# Methyl-coenzyme M reductase subunit gamma (mcrG) in Methanococcus maripaludis

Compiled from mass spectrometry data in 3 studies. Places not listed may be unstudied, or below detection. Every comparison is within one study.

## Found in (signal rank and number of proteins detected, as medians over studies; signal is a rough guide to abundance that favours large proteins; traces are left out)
  cultured cells (Methanococcus maripaludis with Desulfovibrio vulgaris)	no. 7 of 3000 (1 study)
  cultured cells	no. 6 of 730 (3 studies, 5 to 7)

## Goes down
  HR2 coculture sample 300 vs ancestral coculture — syntrophic coculture of Methanococcus maripaludis and Desulfovibrio vulgaris — 2.7-fold (n=5)
  HR2 coculture sample 1000 vs ancestral coculture — syntrophic coculture of Methanococcus maripaludis and Desulfovibrio vulgaris — 4.8-fold (n=5)